Title: mexI – Probable Resistance-Nodulation-Cell Division (RND) efflux transporter, Pseudomonas aeruginosa

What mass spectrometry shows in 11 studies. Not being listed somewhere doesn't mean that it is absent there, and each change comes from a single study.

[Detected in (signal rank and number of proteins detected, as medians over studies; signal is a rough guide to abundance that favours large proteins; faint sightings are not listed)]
pellicle biofilm [rank 750 of 1800 (1 study)]
cultured cells [rank 1200 of 3300 (9 studies, middle half 1000 to 1600)]
cultured cells (Pseudomonas aeruginosa with Pseudomonas phage phiKZ) [rank 1800 of 3300 (1 study)]
cultured cells (Pseudomonas aeruginosa with Pseudomonas phage WCHPA-P1) [rank 1900 of 3400 (1 study)]

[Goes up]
Pseudomonas aeruginosa clinical isolate LESB58 grown in cation-adjusted Mueller-Hinton broth | hydrogen peroxide (2 h) vs untreated 2 h control | 2.8× (n=4)
Pseudomonas aeruginosa clinical isolate LESB58 grown in cation-adjusted Mueller-Hinton broth | carbenicillin (4 h) vs untreated 4 h control | 7.2× (n=4)

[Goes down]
Pseudomonas aeruginosa cultured in LB medium to early stationary phase | oxaborole-resistant mutant 5 vs wild type | quantified only in Wild type (n=4)
Pseudomonas aeruginosa cultured in LB medium to early stationary phase | oxaborole-resistant mutant 7 vs wild type | quantified only in Wild type (n=4)
Pseudomonas aeruginosa cultured in LB medium to early stationary phase | oxaborole-resistant mutant 10 vs wild type | quantified only in Wild type (n=4)
Pseudomonas aeruginosa cultured in LB medium to early stationary phase | oxaborole-resistant mutant 11 vs wild type | quantified only in Wild type (n=4)
Pseudomonas aeruginosa UCBPP-PA14 cells in MOPS minimal medium | 24 h carbon starvation (after nitrogen starvation) vs 48 h nitrogen starvation | 2.2× (n=4)
Pseudomonas aeruginosa UCBPP-PA14 cells in MOPS minimal medium | nutrient-replete growth vs 48 h nitrogen starvation | 5.2× (n=4)